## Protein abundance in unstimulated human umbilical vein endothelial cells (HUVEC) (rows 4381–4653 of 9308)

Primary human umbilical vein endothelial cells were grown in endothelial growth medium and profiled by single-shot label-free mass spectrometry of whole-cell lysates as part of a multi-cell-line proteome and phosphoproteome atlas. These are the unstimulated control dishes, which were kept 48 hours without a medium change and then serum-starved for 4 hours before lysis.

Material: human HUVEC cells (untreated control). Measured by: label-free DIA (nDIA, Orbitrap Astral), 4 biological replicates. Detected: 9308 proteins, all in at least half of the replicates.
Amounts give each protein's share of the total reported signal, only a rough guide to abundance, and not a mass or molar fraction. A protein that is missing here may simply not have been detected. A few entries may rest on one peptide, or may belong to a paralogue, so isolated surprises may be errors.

| rank | gene name | accession | description | abundance (ppm) | found in |
| --- | --- | --- | --- | --- | --- |
| 4381 | CCND1 | P24385 | G1/S-specific cyclin-D1 | 23 | 4/4 |
| 4382 | RAB27A | P51159 | Ras-related protein Rab-27A | 23 | 4/4 |
| 4383 | PEX5 | P50542 | Peroxisomal targeting signal 1 receptor | 23 | 4/4 |
| 4384 | MAU2 | Q9Y6X3 | MAU2 chromatid cohesion factor homolog | 23 | 4/4 |
| 4385 | PHACTR4 | Q8IZ21 | Phosphatase and actin regulator 4 | 23 | 4/4 |
| 4386 | KYAT1 | Q16773 | Kynurenine--oxoglutarate transaminase 1 | 23 | 4/4 |
| 4387 | NT5C3A | Q9H0P0 | Cytosolic 5'-nucleotidase 3A | 23 | 4/4 |
| 4388 | AGPAT5 | Q9NUQ2 | 1-acyl-sn-glycerol-3-phosphate acyltransferase epsilon | 23 | 4/4 |
| 4389 | ZFP91 | Q96JP5 | E3 ubiquitin-protein ligase ZFP91 | 23 | 4/4 |
| 4390 | PDE6D | O43924 | Retinal rod rhodopsin-sensitive cGMP 3',5'-cyclic phosphodiesterase subunit delta | 23 | 4/4 |
| 4391 | LPCAT4 | Q643R3 | Lysophospholipid acyltransferase LPCAT4 | 23 | 4/4 |
| 4392 | RANBP10 | Q6VN20 | Ran-binding protein 10 | 23 | 4/4 |
| 4393 | PPIG | Q13427 | Peptidyl-prolyl cis-trans isomerase G | 23 | 4/4 |
| 4394 | RBM33 | Q96EV2 | RNA-binding protein 33 | 23 | 4/4 |
| 4395 | ALG1 | Q9BT22 | Chitobiosyldiphosphodolichol beta-mannosyltransferase | 23 | 4/4 |
| 4396 | CYBRD1 | Q53TN4 | Plasma membrane ascorbate-dependent reductase CYBRD1 | 23 | 4/4 |
| 4397 | PTPRE | P23469 | Receptor-type tyrosine-protein phosphatase epsilon | 23 | 4/4 |
| 4398 | SCAMP2 | O15127 | Secretory carrier-associated membrane protein 2 | 23 | 4/4 |
| 4399 | TXNIP | Q9H3M7 | Thioredoxin-interacting protein | 23 | 4/4 |
| 4400 | RIMOC1 | A6NDU8 | RAB7A-interacting MON1-CCZ1 complex subunit 1 | 23 | 4/4 |
| 4401 | LGALS8 | O00214 | Galectin-8 | 23 | 4/4 |
| 4402 | MTCL1 | Q9Y4B5 | Microtubule cross-linking factor 1 | 23 | 4/4 |
| 4403 | COX15 | Q7KZN9 | Heme A synthase COX15 | 23 | 4/4 |
| 4404 | SAMD9 | Q5K651 | Sterile alpha motif domain-containing protein 9 | 23 | 4/4 |
| 4405 | TRMT2A | Q8IZ69 | tRNA (uracil-5-)-methyltransferase homolog A | 23 | 4/4 |
| 4406 | MICU1 | Q9BPX6 | Calcium uptake protein 1, mitochondrial | 23 | 4/4 |
| 4407 | CNOT6 | Q9ULM6 | CCR4-NOT transcription complex subunit 6 | 23 | 4/4 |
| 4408 | ACBD5 | Q5T8D3 | Acyl-CoA-binding domain-containing protein 5 | 23 | 4/4 |
| 4409 | RNF214 | Q8ND24 | RING finger protein 214 | 23 | 4/4 |
| 4410 | TTC27 | Q6P3X3 | Tetratricopeptide repeat protein 27 | 23 | 4/4 |
| 4411 | JMJD6 | Q6NYC1 | Bifunctional arginine demethylase and lysyl-hydroxylase JMJD6 | 23 | 4/4 |
| 4412 | ATP8B1 | O43520 | Phospholipid-transporting ATPase IC | 23 | 4/4 |
| 4413 | AP1G2 | O75843 | AP-1 complex subunit gamma-like 2 | 23 | 4/4 |
| 4414 | TMEM192 | Q8IY95 | Transmembrane protein 192 | 23 | 4/4 |
| 4415 | RNF25 | Q96BH1 | E3 ubiquitin-protein ligase RNF25 | 23 | 4/4 |
| 4416 | KIF20B | Q96Q89 | Kinesin-like protein KIF20B | 23 | 4/4 |
| 4417 | CBLB | Q13191 | E3 ubiquitin-protein ligase CBL-B | 23 | 4/4 |
| 4418 | NAA35 | Q5VZE5 | N-alpha-acetyltransferase 35, NatC auxiliary subunit | 23 | 4/4 |
| 4419 | KRT20 | P35900 | Keratin, type I cytoskeletal 20 | 23 | 4/4 |
| 4420 | AMDHD2 | Q9Y303 | N-acetylglucosamine-6-phosphate deacetylase | 23 | 4/4 |
| 4421 | HACD2 | Q6Y1H2 | Very-long-chain (3R)-3-hydroxyacyl-CoA dehydratase 2 | 23 | 4/4 |
| 4422 | ANKRD28 | O15084 | Serine/threonine-protein phosphatase 6 regulatory ankyrin repeat subunit A | 23 | 4/4 |
| 4423 | USP41 | Q3LFD5 | Putative ubiquitin carboxyl-terminal hydrolase 41 | 23 | 4/4 |
| 4424 | SRGN | P10124 | Serglycin | 23 | 4/4 |
| 4425 | PTRH1 | Q86Y79 | Peptidyl-tRNA hydrolase | 23 | 4/4 |
| 4426 | CALHM5 | Q8N5C1 | Calcium homeostasis modulator protein 5 | 23 | 4/4 |
| 4427 | UBE2S | Q16763 | Ubiquitin-conjugating enzyme E2 S | 23 | 4/4 |
| 4428 | INPP5D | Q92835 | Phosphatidylinositol 3,4,5-trisphosphate 5-phosphatase 1 | 23 | 4/4 |
| 4429 | B3GAT3 | O94766 | Galactosylgalactosylxylosylprotein 3-beta-glucuronosyltransferase 3 | 23 | 4/4 |
| 4430 | MBLAC2 | Q68D91 | Acyl-coenzyme A thioesterase MBLAC2 | 23 | 4/4 |
| 4431 | NLE1 | Q9NVX2 | Notchless protein homolog 1 | 23 | 4/4 |
| 4432 | PRKCB | P05771 | Protein kinase C beta type | 22 | 4/4 |
| 4433 | LDHAL6B | Q9BYZ2 | L-lactate dehydrogenase A-like 6B | 22 | 4/4 |
| 4434 | THSD4 | Q6ZMP0 | Thrombospondin type-1 domain-containing protein 4 | 22 | 4/4 |
| 4435 | PGGHG | Q32M88 | Protein-glucosylgalactosylhydroxylysine glucosidase | 22 | 4/4 |
| 4436 | UHRF1 | Q96T88 | E3 ubiquitin-protein ligase UHRF1 | 22 | 4/4 |
| 4437 | MT-ND5 | P03915 | NADH-ubiquinone oxidoreductase chain 5 | 22 | 4/4 |
| 4438 | MED24 | O75448 | Mediator of RNA polymerase II transcription subunit 24 | 22 | 4/4 |
| 4439 | ITPK1 | Q13572 | Inositol-tetrakisphosphate 1-kinase | 22 | 4/4 |
| 4440 | RRP8 | O43159 | Ribosomal RNA-processing protein 8 | 22 | 4/4 |
| 4441 | TBPL1 | P62380 | TATA box-binding protein-like 1 | 22 | 4/4 |
| 4442 | HTATSF1 | O43719 | 17S U2 SnRNP complex component HTATSF1 | 22 | 4/4 |
| 4443 | MED13L | Q71F56 | Mediator of RNA polymerase II transcription subunit 13-like | 22 | 4/4 |
| 4444 | KNOP1 | Q1ED39 | Lysine-rich nucleolar protein 1 | 22 | 4/4 |
| 4445 | DNAJB12 | Q9NXW2 | DnaJ homolog subfamily B member 12 | 22 | 4/4 |
| 4446 | MCM3AP | O60318 | Germinal-center associated nuclear protein | 22 | 4/4 |
| 4447 | TEP1 | Q99973 | Telomerase protein component 1 | 22 | 4/4 |
| 4448 | MTMR1 | Q13613 | Phosphatidylinositol-3-phosphate phosphatase MTMR1 | 22 | 4/4 |
| 4449 | PTPRD | P23468 | Receptor-type tyrosine-protein phosphatase delta | 22 | 4/4 |
| 4450 | ADD2 | P35612 | Beta-adducin | 22 | 4/4 |
| 4451 | TRAPPC8 | Q9Y2L5 | Trafficking protein particle complex subunit 8 | 22 | 4/4 |
| 4452 | PNPLA7 | Q6ZV29 | Patatin-like phospholipase domain-containing protein 7 | 22 | 4/4 |
| 4453 | TRIM32 | Q13049 | E3 ubiquitin-protein ligase TRIM32 | 22 | 4/4 |
| 4454 | POLR3G | O15318 | DNA-directed RNA polymerase III subunit RPC7 | 22 | 4/4 |
| 4455 | COL5A2 | P05997 | Collagen alpha-2(V) chain | 22 | 4/4 |
| 4456 | BIN3 | Q9NQY0 | Bridging integrator 3 | 22 | 4/4 |
| 4457 | BET1 | O15155 | BET1 homolog | 22 | 4/4 |
| 4458 | MKS1 | Q9NXB0 | Tectonic-like complex member MKS1 | 22 | 3/4 |
| 4459 | ALDH1A2 | O94788 | Retinal dehydrogenase 2 | 22 | 4/4 |
| 4460 | MAFG | O15525 | Transcription factor MafG | 22 | 4/4 |
| 4461 | ALDH1A3 | P47895 | Retinaldehyde dehydrogenase 3 | 22 | 4/4 |
| 4462 | HLA-E | P13747 | HLA class I histocompatibility antigen, alpha chain E | 22 | 4/4 |
| 4463 | SNX8 | Q9Y5X2 | Sorting nexin-8 | 22 | 4/4 |
| 4464 | MRPS5 | P82675 | Small ribosomal subunit protein uS5m | 22 | 4/4 |
| 4465 | SIRPB1 | O00241 | Signal-regulatory protein beta-1 | 22 | 4/4 |
| 4466 | PDGFB | P01127 | Platelet-derived growth factor subunit B | 22 | 4/4 |
| 4467 | ELP5 | Q8TE02 | Elongator complex protein 5 | 22 | 4/4 |
| 4468 | GGCX | P38435 | Vitamin K-dependent gamma-carboxylase | 22 | 4/4 |
| 4469 | AGO3 | Q9H9G7 | Protein argonaute-3 | 22 | 4/4 |
| 4470 | TARS2 | Q9BW92 | Threonine--tRNA ligase, mitochondrial | 22 | 4/4 |
| 4471 | PPP1R21 | Q6ZMI0 | Protein phosphatase 1 regulatory subunit 21 | 22 | 4/4 |
| 4472 | RPL26L1 | Q9UNX3 | Ribosomal protein uL24-like | 22 | 4/4 |
| 4473 | UBE2G2 | P60604 | Ubiquitin-conjugating enzyme E2 G2 | 22 | 4/4 |
| 4474 | PARG | Q86W56 | Poly(ADP-ribose) glycohydrolase | 22 | 4/4 |
| 4475 | TMEM131 | Q92545 | Transmembrane protein 131 | 22 | 4/4 |
| 4476 | TMEM209 | Q96SK2 | Transmembrane protein 209 | 22 | 4/4 |
| 4477 | ZC3H18 | Q86VM9 | Zinc finger CCCH domain-containing protein 18 | 22 | 4/4 |
| 4478 | LIMD1 | Q9UGP4 | LIM domain-containing protein 1 | 22 | 4/4 |
| 4479 | NRF1 | Q16656 | Nuclear respiratory factor 1 | 22 | 4/4 |
| 4480 | RBBP6 | Q7Z6E9 | E3 ubiquitin-protein ligase RBBP6 | 22 | 4/4 |
| 4481 | ANAPC2 | Q9UJX6 | Anaphase-promoting complex subunit 2 | 22 | 4/4 |
| 4482 | KIAA1143 | Q96AT1 | Uncharacterized protein KIAA1143 | 22 | 4/4 |
| 4483 | NMNAT1 | Q9HAN9 | Nicotinamide/nicotinic acid mononucleotide adenylyltransferase 1 | 22 | 4/4 |
| 4484 | EPHB2 | P29323 | Ephrin type-B receptor 2 | 22 | 4/4 |
| 4485 | TGS1 | Q96RS0 | Trimethylguanosine synthase | 22 | 4/4 |
| 4486 | ISCA2 | Q86U28 | Iron-sulfur cluster assembly 2 homolog, mitochondrial | 22 | 4/4 |
| 4487 | ALG8 | Q9BVK2 | Dolichyl pyrophosphate Glc1Man9GlcNAc2 alpha-1,3-glucosyltransferase | 22 | 4/4 |
| 4488 | SH3D19 | Q5HYK7 | SH3 domain-containing protein 19 | 22 | 4/4 |
| 4489 | OXR1 | Q8N573 | Oxidation resistance protein 1 | 22 | 4/4 |
| 4490 | C19orf25 | Q9UFG5 | UPF0449 protein C19orf25 | 22 | 4/4 |
| 4491 | ARSA | P15289 | Arylsulfatase A | 22 | 4/4 |
| 4492 | CENPE | Q02224 | Centromere-associated protein E | 22 | 4/4 |
| 4493 | TMEM106B | Q9NUM4 | Transmembrane protein 106B | 22 | 4/4 |
| 4494 | GORASP1 | Q9BQQ3 | Golgi reassembly-stacking protein 1 | 22 | 4/4 |
| 4495 | DDX31 | Q9H8H2 | ATP-dependent DNA helicase DDX31 | 22 | 4/4 |
| 4496 | SLC30A5 | Q8TAD4 | Proton-coupled zinc antiporter SLC30A5 | 22 | 4/4 |
| 4497 | FIBP | O43427 | Acidic fibroblast growth factor intracellular-binding protein | 22 | 4/4 |
| 4498 | FGF2 | P09038 | Fibroblast growth factor 2 | 22 | 4/4 |
| 4499 | FAM210B | Q96KR6 | Protein FAM210B, mitochondrial | 22 | 4/4 |
| 4500 | GALC | P54803 | Galactocerebrosidase | 22 | 4/4 |
| 4501 | CIAO2A | Q9H5X1 | Cytosolic iron-sulfur assembly component 2A | 22 | 4/4 |
| 4502 | AP1S2 | P56377 | AP-1 complex subunit sigma-2 | 22 | 4/4 |
| 4503 | RNF114 | Q9Y508 | E3 ubiquitin-protein ligase RNF114 | 22 | 4/4 |
| 4504 | EEF2K | O00418 | Eukaryotic elongation factor 2 kinase | 22 | 4/4 |
| 4505 | CPA4 | Q9UI42 | Carboxypeptidase A4 | 22 | 4/4 |
| 4506 | ASDURF | L0R819 | ASNSD1 upstream open reading frame protein | 22 | 4/4 |
| 4507 | INTS14 | Q96SY0 | Integrator complex subunit 14 | 22 | 4/4 |
| 4508 | WDR55 | Q9H6Y2 | WD repeat-containing protein 55 | 22 | 4/4 |
| 4509 | TPRKB | Q9Y3C4 | EKC/KEOPS complex subunit TPRKB | 22 | 4/4 |
| 4510 | MEN1 | O00255 | Menin | 22 | 4/4 |
| 4511 | RIDA | P52758 | 2-iminobutanoate/2-iminopropanoate deaminase | 22 | 4/4 |
| 4512 | NMI | Q13287 | N-myc-interactor | 22 | 4/4 |
| 4513 | ARSB | P15848 | Arylsulfatase B | 22 | 4/4 |
| 4514 | RABGAP1L | Q5R372 | Rab GTPase-activating protein 1-like | 22 | 4/4 |
| 4515 | VAV3 | Q9UKW4 | Guanine nucleotide exchange factor VAV3 | 22 | 3/4 |
| 4516 | SBNO1 | A3KN83 | Protein strawberry notch homolog 1 | 22 | 4/4 |
| 4517 | PRMT3 | O60678 | Protein arginine N-methyltransferase 3 | 22 | 4/4 |
| 4518 | PPIL2 | Q13356 | RING-type E3 ubiquitin-protein ligase PPIL2 | 22 | 4/4 |
| 4519 | CD99L2 | Q8TCZ2 | CD99 antigen-like protein 2 | 22 | 4/4 |
| 4520 | THADA | Q6YHU6 | tRNA (32-2'-O)-methyltransferase regulator THADA | 22 | 4/4 |
| 4521 | WDR47 | O94967 | WD repeat-containing protein 47 | 22 | 4/4 |
| 4522 | BTAF1 | O14981 | TATA-binding protein-associated factor 172 | 22 | 4/4 |
| 4523 | BRAP | Q7Z569 | BRCA1-associated protein | 22 | 4/4 |
| 4524 | VTI1A | Q96AJ9 | Vesicle transport through interaction with t-SNAREs homolog 1A | 22 | 4/4 |
| 4525 | GMPR | P36959 | GMP reductase 1 | 22 | 4/4 |
| 4526 | HMOX1 | P09601 | Heme oxygenase 1 | 22 | 4/4 |
| 4527 | FNBP1 | Q96RU3 | Formin-binding protein 1 | 22 | 4/4 |
| 4528 | LTN1 | O94822 | E3 ubiquitin-protein ligase listerin | 22 | 4/4 |
| 4529 | DMAC2L | Q99766 | ATP synthase subunit s, mitochondrial | 22 | 4/4 |
| 4530 | ITCH | Q96J02 | E3 ubiquitin-protein ligase Itchy homolog | 22 | 4/4 |
| 4531 | BRD3 | Q15059 | Bromodomain-containing protein 3 | 22 | 4/4 |
| 4532 | DGLUCY | Q7Z3D6 | D-glutamate cyclase, mitochondrial | 22 | 4/4 |
| 4533 | ATF7IP | Q6VMQ6 | Activating transcription factor 7-interacting protein 1 | 22 | 4/4 |
| 4534 | TELO2 | Q9Y4R8 | Telomere length regulation protein TEL2 homolog | 22 | 4/4 |
| 4535 | RIOX2 | Q8IUF8 | Ribosomal oxygenase 2 | 22 | 4/4 |
| 4536 | ARHGAP5 | Q13017 | Rho GTPase-activating protein 5 | 22 | 4/4 |
| 4537 | MID1 | O15344 | E3 ubiquitin-protein ligase Midline-1 | 22 | 4/4 |
| 4538 | ADAM15 | Q13444 | Disintegrin and metalloproteinase domain-containing protein 15 | 22 | 4/4 |
| 4539 | CMIP | Q8IY22 | C-Maf-inducing protein | 22 | 4/4 |
| 4540 | BLOC1S3 | Q6QNY0 | Biogenesis of lysosome-related organelles complex 1 subunit 3 | 22 | 4/4 |
| 4541 | IFI35 | P80217 | Interferon-induced 35 kDa protein | 21 | 4/4 |
| 4542 | MICAL3 | Q7RTP6 | [F-actin]-monooxygenase MICAL3 | 21 | 4/4 |
| 4543 | SRR | Q9GZT4 | Serine racemase | 21 | 4/4 |
| 4544 | SDSL | Q96GA7 | Serine dehydratase-like | 21 | 4/4 |
| 4545 | NKIRAS2 | Q9NYR9 | NF-kappa-B inhibitor-interacting Ras-like protein 2 | 21 | 4/4 |
| 4546 | OSBP2 | Q969R2 | Oxysterol-binding protein 2 | 21 | 4/4 |
| 4547 | HSF1 | Q00613 | Heat shock factor protein 1 | 21 | 4/4 |
| 4548 | DVL2 | O14641 | Segment polarity protein dishevelled homolog DVL-2 | 21 | 4/4 |
| 4549 | TGFBRAP1 | Q8WUH2 | Transforming growth factor-beta receptor-associated protein 1 | 21 | 4/4 |
| 4550 | TBL1X | O60907 | F-box-like/WD repeat-containing protein TBL1X | 21 | 4/4 |
| 4551 | SUGP2 | Q8IX01 | SURP and G-patch domain-containing protein 2 | 21 | 4/4 |
| 4552 | SAP130 | Q9H0E3 | Histone deacetylase complex subunit SAP130 | 21 | 4/4 |
| 4553 | UBR5 | O95071 | E3 ubiquitin-protein ligase UBR5 | 21 | 4/4 |
| 4554 | NOP10 | Q9NPE3 | H/ACA ribonucleoprotein complex subunit 3 | 21 | 4/4 |
| 4555 | RAPH1 | Q70E73 | Ras-associated and pleckstrin homology domains-containing protein 1 | 21 | 4/4 |
| 4556 | IVNS1ABP | Q9Y6Y0 | Influenza virus NS1A-binding protein | 21 | 4/4 |
| 4557 | HIP1 | O00291 | Huntingtin-interacting protein 1 | 21 | 4/4 |
| 4558 | NQO2 | P16083 | Ribosyldihydronicotinamide dehydrogenase [quinone] | 21 | 4/4 |
| 4559 | MTMR14 | Q8NCE2 | Phosphatidylinositol-3,5-bisphosphate 3-phosphatase MTMR14 | 21 | 4/4 |
| 4560 | FARP1 | Q9Y4F1 | FERM, ARHGEF and pleckstrin domain-containing protein 1 | 21 | 4/4 |
| 4561 | GOLGA7 | Q7Z5G4 | Golgin subfamily A member 7 | 21 | 4/4 |
| 4562 | WDR4 | P57081 | tRNA (guanine-N(7)-)-methyltransferase non-catalytic subunit WDR4 | 21 | 4/4 |
| 4563 | GCC2 | Q8IWJ2 | GRIP and coiled-coil domain-containing protein 2 | 21 | 4/4 |
| 4564 | MTHFR | P42898 | Methylenetetrahydrofolate reductase (NADPH) | 21 | 4/4 |
| 4565 | STX16 | O14662 | Syntaxin-16 | 21 | 4/4 |
| 4566 | DENND4C | Q5VZ89 | DENN domain-containing protein 4C | 21 | 4/4 |
| 4567 | TAF9B | Q9HBM6 | Transcription initiation factor TFIID subunit 9B | 21 | 4/4 |
| 4568 | JAGN1 | Q8N5M9 | Protein jagunal homolog 1 | 21 | 4/4 |
| 4569 | FITM2 | Q8N6M3 | Acyl-coenzyme A diphosphatase FITM2 | 21 | 4/4 |
| 4570 | PLEKHA1 | Q9HB21 | Pleckstrin homology domain-containing family A member 1 | 21 | 4/4 |
| 4571 | AKAP8L | Q9ULX6 | A-kinase anchor protein 8-like | 21 | 4/4 |
| 4572 | HERC2 | O95714 | E3 ubiquitin-protein ligase HERC2 | 21 | 4/4 |
| 4573 | CWC27 | Q6UX04 | Spliceosome-associated protein CWC27 homolog | 21 | 4/4 |
| 4574 | CRLF3 | Q8IUI8 | Cytokine receptor-like factor 3 | 21 | 4/4 |
| 4575 | TINAGL1 | Q9GZM7 | Tubulointerstitial nephritis antigen-like | 21 | 4/4 |
| 4576 | BBS7 | Q8IWZ6 | BBSome complex member BBS7 | 21 | 4/4 |
| 4577 | SFSWAP | Q12872 | Splicing factor, suppressor of white-apricot homolog | 21 | 4/4 |
| 4578 | ZMYM4 | Q5VZL5 | Zinc finger MYM-type protein 4 | 21 | 4/4 |
| 4579 | DIAPH3 | Q9NSV4 | Protein diaphanous homolog 3 | 21 | 4/4 |
| 4580 | MED30 | Q96HR3 | Mediator of RNA polymerase II transcription subunit 30 | 21 | 4/4 |
| 4581 | SLC7A2 | P52569 | Cationic amino acid transporter 2 | 21 | 4/4 |
| 4582 | MNAT1 | P51948 | CDK-activating kinase assembly factor MAT1 | 21 | 4/4 |
| 4583 | MAPKAPK3 | Q16644 | MAP kinase-activated protein kinase 3 | 21 | 4/4 |
| 4584 | LSM14B | Q9BX40 | Protein LSM14 homolog B | 21 | 4/4 |
| 4585 | PRRC2B | Q5JSZ5 | Protein PRRC2B | 21 | 4/4 |
| 4586 | RANBP9 | Q96S59 | Ran-binding protein 9 | 21 | 4/4 |
| 4587 | FUCA1 | P04066 | Tissue alpha-L-fucosidase | 21 | 4/4 |
| 4588 | SPAG1 | Q07617 | Sperm-associated antigen 1 | 21 | 4/4 |
| 4589 | MAPK9 | P45984 | Mitogen-activated protein kinase 9 | 21 | 4/4 |
| 4590 | VPS37B | Q9H9H4 | Vacuolar protein sorting-associated protein 37B | 21 | 4/4 |
| 4591 | RASA3 | Q14644 | Ras GTPase-activating protein 3 | 21 | 4/4 |
| 4592 | ANKZF1 | Q9H8Y5 | tRNA endonuclease ANKZF1 | 21 | 4/4 |
| 4593 | STX10 | O60499 | Syntaxin-10 | 21 | 4/4 |
| 4594 | ABI3 | Q9P2A4 | ABI gene family member 3 | 21 | 4/4 |
| 4595 | ASRGL1 | Q7L266 | Isoaspartyl peptidase/L-asparaginase | 21 | 4/4 |
| 4596 | EPB41 | P11171 | Protein 4.1 | 21 | 4/4 |
| 4597 | ARIH1 | Q9Y4X5 | E3 ubiquitin-protein ligase ARIH1 | 21 | 4/4 |
| 4598 | BPTF | Q12830 | Nucleosome-remodeling factor subunit BPTF | 21 | 4/4 |
| 4599 | VIRMA | Q69YN4 | Protein virilizer homolog | 21 | 4/4 |
| 4600 | FMR1 | Q06787 | Fragile X messenger ribonucleoprotein 1 | 21 | 4/4 |
| 4601 | EVA1A | Q9H8M9 | Protein eva-1 homolog A | 21 | 4/4 |
| 4602 | DMAC2 | Q9NW81 | Distal membrane-arm assembly complex protein 2 | 21 | 4/4 |
| 4603 | DCUN1D1 | Q96GG9 | DCN1-like protein 1 | 21 | 4/4 |
| 4604 | TSPAN14 | Q8NG11 | Tetraspanin-14 | 21 | 4/4 |
| 4605 | PLXNA2 | O75051 | Plexin-A2 | 21 | 4/4 |
| 4606 | TTC19 | Q6DKK2 | Tetratricopeptide repeat protein 19, mitochondrial | 21 | 4/4 |
| 4607 | FTL | P02792 | Ferritin light chain | 21 | 4/4 |
| 4608 | TMEM115 | Q12893 | Transmembrane protein 115 | 21 | 4/4 |
| 4609 | KIF20A | O95235 | Kinesin-like protein KIF20A | 21 | 4/4 |
| 4610 | USB1 | Q9BQ65 | U6 snRNA phosphodiesterase 1 | 21 | 4/4 |
| 4611 | KIF3B | O15066 | Kinesin-like protein KIF3B | 21 | 4/4 |
| 4612 | CHURC1 | Q8WUH1 | Protein Churchill | 21 | 4/4 |
| 4613 | UBR2 | Q8IWV8 | E3 ubiquitin-protein ligase UBR2 | 21 | 4/4 |
| 4614 | CC2D1B | Q5T0F9 | Coiled-coil and C2 domain-containing protein 1B | 21 | 4/4 |
| 4615 | HEMK2 | Q9Y5N5 | Methyltransferase HEMK2 | 21 | 4/4 |
| 4616 | WDR13 | Q9H1Z4 | WD repeat-containing protein 13 | 21 | 4/4 |
| 4617 | RALBP1 | Q15311 | RalA-binding protein 1 | 21 | 4/4 |
| 4618 | CARD8 | Q9Y2G2 | Caspase recruitment domain-containing protein 8 | 21 | 4/4 |
| 4619 | MTFR2 | Q6P444 | Mitochondrial fission regulator 2 | 21 | 4/4 |
| 4620 | BAK1 | Q16611 | Bcl-2 homologous antagonist/killer | 21 | 4/4 |
| 4621 | PIP4P1 | Q86T03 | Type 1 phosphatidylinositol 4,5-bisphosphate 4-phosphatase | 21 | 4/4 |
| 4622 | RNF5 | Q99942 | E3 ubiquitin-protein ligase RNF5 | 21 | 4/4 |
| 4623 | INTS6 | Q9UL03 | Integrator complex subunit 6 | 21 | 4/4 |
| 4624 | ADO | Q96SZ5 | 2-aminoethanethiol dioxygenase | 21 | 4/4 |
| 4625 | IPO8 | O15397 | Importin-8 | 21 | 4/4 |
| 4626 | RANGRF | Q9HD47 | Ran guanine nucleotide release factor | 21 | 4/4 |
| 4627 | MIS18BP1 | Q6P0N0 | Mis18-binding protein 1 | 21 | 4/4 |
| 4628 | FYCO1 | Q9BQS8 | FYVE and coiled-coil domain-containing protein 1 | 21 | 4/4 |
| 4629 | ALG3 | Q92685 | Dol-P-Man:Man(5)GlcNAc(2)-PP-Dol alpha-1,3-mannosyltransferase | 21 | 4/4 |
| 4630 | PITPNM1 | O00562 | Membrane-associated phosphatidylinositol transfer protein 1 | 21 | 4/4 |
| 4631 | EFCAB3 | Q8N7B9 | EF-hand calcium-binding domain-containing protein 3 | 21 | 4/4 |
| 4632 | SMG8 | Q8ND04 | Nonsense-mediated mRNA decay factor SMG8 | 21 | 4/4 |
| 4633 | FAM184B | Q9ULE4 | Protein FAM184B | 21 | 4/4 |
| 4634 | TOX4 | O94842 | TOX high mobility group box family member 4 | 21 | 4/4 |
| 4635 | TRAF6 | Q9Y4K3 | TNF receptor-associated factor 6 | 21 | 4/4 |
| 4636 | TIMM17B | O60830 | Mitochondrial import inner membrane translocase subunit Tim17-B | 21 | 4/4 |
| 4637 | SMYD3 | Q9H7B4 | Histone-lysine N-methyltransferase SMYD3 | 21 | 4/4 |
| 4638 | NCBP3 | Q53F19 | Nuclear cap-binding protein subunit 3 | 21 | 4/4 |
| 4639 | MPDZ | O75970 | Multiple PDZ domain protein | 21 | 4/4 |
| 4640 | IDUA | P35475 | Alpha-L-iduronidase | 21 | 4/4 |
| 4641 | ADNP | Q9H2P0 | Activity-dependent neuroprotector homeobox protein | 21 | 4/4 |
| 4642 | CLMN | Q96JQ2 | Calmin | 21 | 4/4 |
| 4643 | CGNL1 | Q0VF96 | Cingulin-like protein 1 | 21 | 4/4 |
| 4644 | PRKCD | Q05655 | Protein kinase C delta type | 21 | 4/4 |
| 4645 | GALNT6 | Q8NCL4 | Polypeptide N-acetylgalactosaminyltransferase 6 | 21 | 4/4 |
| 4646 | PPOX | P50336 | Protoporphyrinogen oxidase | 21 | 4/4 |
| 4647 | TSC2 | P49815 | Tuberin | 21 | 4/4 |
| 4648 | CTU1 | Q7Z7A3 | Cytoplasmic tRNA 2-thiolation protein 1 | 21 | 4/4 |
| 4649 | CLN6 | Q9NWW5 | Ceroid-lipofuscinosis neuronal protein 6 | 21 | 4/4 |
| 4650 | ALG11 | Q2TAA5 | GDP-Man:Man(3)GlcNAc(2)-PP-Dol alpha-1,2-mannosyltransferase | 21 | 4/4 |
| 4651 | FRMD6 | Q96NE9 | FERM domain-containing protein 6 | 21 | 4/4 |
| 4652 | TRAPPC6A | O75865 | Trafficking protein particle complex subunit 6A | 21 | 4/4 |
| 4653 | MACO1 | Q8N5G2 | Macoilin | 21 | 4/4 |